ZCCHC8, Zinc finger CCHC-type containing 8 in Chlorocebus sabaeus [A0A0D9S4Y0]

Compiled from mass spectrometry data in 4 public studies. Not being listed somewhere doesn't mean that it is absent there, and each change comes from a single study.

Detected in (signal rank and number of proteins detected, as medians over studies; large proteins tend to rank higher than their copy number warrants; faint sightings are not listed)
• COS-7 cells	no. 1700 of 7900 (1 study)
• Vero E6 cells (Chlorocebus sabaeus with Severe acute respiratory syndrome coronavirus 2)	no. 2200 of 4400 (3 studies, 2100 to 3300)
• Vero E6 cells	no. 2900 of 5100 (2 studies, 2200 to 3500)